PYGB (Alpha-1,4 glucan phosphorylase), Equus caballus

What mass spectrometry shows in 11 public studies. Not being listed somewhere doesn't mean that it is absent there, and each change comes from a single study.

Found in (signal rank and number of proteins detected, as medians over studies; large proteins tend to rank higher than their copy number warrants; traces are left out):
* right ventricle; rank 12 of 4600 (1 study)
* left atrium; rank 13 of 3100 (3 studies, 9 to 29)
* left ventricle; rank 20 of 3600 (2 studies, 13 to 26)
* right atrium; rank 22 of 3900 (2 studies, 16 to 28)
* articular cartilage; rank 76 of 3000 (1 study)
* synovial fluid; rank 41 of 670 (1 study)
* deep digital flexor tendon; rank 160 of 3900 (1 study)
* superficial digital flexor tendon; rank 220 of 4600 (1 study)
* common digital extensor tendon; rank 260 of 3800 (1 study)
* myofibroblasts; rank 260 of 3200 (1 study)
* endometrium; rank 410 of 2000 (1 study)
* seminal plasma; rank 280 of 550 (1 study)
* yolk sac fluid; rank 320 of 660 (1 study)
* dental pulp; rank 520 of 880 (1 study)

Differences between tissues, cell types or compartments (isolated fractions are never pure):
* deep digital flexor tendon vs common digital extensor tendon, in Equus caballus: 1.6x higher (n=19)